Protein BUD31 homolog (l(1)10Bb) in Drosophila melanogaster

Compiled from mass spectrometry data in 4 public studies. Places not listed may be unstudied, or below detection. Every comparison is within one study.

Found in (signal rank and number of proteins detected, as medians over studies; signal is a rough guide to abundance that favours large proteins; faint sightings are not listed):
larva; no. 2300 of 5000 (1 study)
prepupa; no. 2900 of 6900 (1 study)
S2R+ cells; no. 2900 of 4300 (1 study)

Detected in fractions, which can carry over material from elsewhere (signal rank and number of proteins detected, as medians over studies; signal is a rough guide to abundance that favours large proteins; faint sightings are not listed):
embryo, nucleus; no. 360 of 3600 (1 study)

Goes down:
P. entomophila infection (16 h) vs uninfected, in dissected guts of adult male Drosophila melanogaster: 1.6-fold (n=5)
P. entomophila infection (16 h) vs uninfected, in dissected guts of adult female Drosophila melanogaster: 1.8-fold (n=5)
Fl(2)d knockdown vs lacZ control knockdown, in Drosophila S2R+ cells: 2.5-fold (n=4)